Lon protease homolog 1, mitochondrial (LON1), Arabidopsis thaliana

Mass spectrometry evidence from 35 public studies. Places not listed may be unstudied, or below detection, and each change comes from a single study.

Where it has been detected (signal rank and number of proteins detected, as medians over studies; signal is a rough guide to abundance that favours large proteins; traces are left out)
- cell suspension culture  no. 400 of 4800 (1 study)
- cultured cells  no. 800 of 3500 (3 studies, 240 to 1300)
- mature pollen  no. 1000 of 3700 (1 study)
- leaf epidermis  no. 1400 of 3700 (1 study)
- leaf epidermis (Arabidopsis thaliana with Fusarium graminearum)  no. 1400 of 3600 (1 study)
- root  no. 1800 of 5700 (6 studies, 1500 to 2200)
- seedling  no. 1900 of 4800 (10 studies, middle half 1600 to 2400)
- shoot  no. 2300 of 6000 (3 studies, 1600 to 2600)
- whole plant  no. 2200 of 4800 (4 studies, 1500 to 5200)
- seed  no. 2900 of 7800 (1 study)

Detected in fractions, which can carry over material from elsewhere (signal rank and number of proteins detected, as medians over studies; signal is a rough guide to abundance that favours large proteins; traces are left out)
- cell suspension culture, soluble fraction  no. 390 of 6000 (1 study)

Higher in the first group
- leaves of mature rosette of Arabidopsis thaliana; ciaf1-1 mutant vs wild type Col-0: 1.4x (n=2)
- leaves of 28-day-old Arabidopsis thaliana plants; pNHP1 line vs wild type: 1.9x (n=3)
- leaves of 28-day-old Arabidopsis thaliana plants; pNHP2 line vs wild type: 2x (n=3)
- rosette leaves of 7-week-old Arabidopsis thaliana Col-0 plants grown in short days; gnat7 knockout vs wild type: 1.5x (n=4)
- 6-day-old Arabidopsis thaliana gun1-102 mutant seedlings; lincomycin vs untreated, in gun1-102 mutant: 2.5x (n=3)
- whole Arabidopsis thaliana plants; var1-1 mutant vs wild type, under cold stress at 12 °C: 2.5x (n=3)

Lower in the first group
- 8-day-old dark-grown seedlings of Arabidopsis thaliana; lon1-1 mutant vs wild type Col-0: 3.1x (n=3)

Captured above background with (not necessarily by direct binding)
- mitochondria from flower buds of Arabidopsis thaliana expressing the IMTACT construct; IMTACT affinity-purified vs crude mitochondrial fraction, flower buds: 2.9x (n=4)
- anti-HA pull-downs from mitochondria purified from Arabidopsis thaliana; mtIF3-HA pull-down vs wild-type control pull-down: 14x (n=2)
- streptavidin pull-downs of mitochondria from Arabidopsis thaliana root cell cultures; MTF BirA mitochondrial pull-down vs wild-type control pull-down: 2.3x (n=3)
- mRACE affinity purifications from Arabidopsis thaliana root cultures; mRACE pull-down of MTF-labelled mitochondria vs wild-type negative control, root cultures: 2.5x (n=3)